**Gallus gallus ACAD9, Uncharacterized protein**

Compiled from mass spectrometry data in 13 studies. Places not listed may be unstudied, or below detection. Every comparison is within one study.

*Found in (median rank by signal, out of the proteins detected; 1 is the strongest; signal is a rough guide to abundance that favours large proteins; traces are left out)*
- bursa of Fabricius (Gallus gallus with Reticuloendotheliosis virus)  #140 of 5600 (1 study)
- liver  #220 of 3300 (2 studies, 60 to 390)
- DT40 cells  #450 of 5100 (2 studies, 300 to 600)
- embryonic fibroblasts  #380 of 2300 (1 study)
- chondrogenic micromass culture  #710 of 5900 (1 study)
- midbrain  #800 of 5800 (1 study)
- breast muscle  #320 of 840 (2 studies, 240 to 390)
- skeletal muscle  #480 of 1000 (1 study)
- brain  #1200 of 6300 (1 study)

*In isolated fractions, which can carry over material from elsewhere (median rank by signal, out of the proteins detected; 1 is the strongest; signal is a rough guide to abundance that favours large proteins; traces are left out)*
- pectoralis major muscle, sarcoplasmic reticulum  #300 of 1700 (1 study)

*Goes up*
- day 15 vs day 1 of chondrogenic culture — chondrogenic micromass cultures from chicken embryonic limb bud chondroprogenitor cells — 1.9x (n=3)

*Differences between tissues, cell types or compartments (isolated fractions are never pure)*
- migrasomes (trypsin) vs cell body — Gallus gallus embryo cells — 1.6x higher (n=2)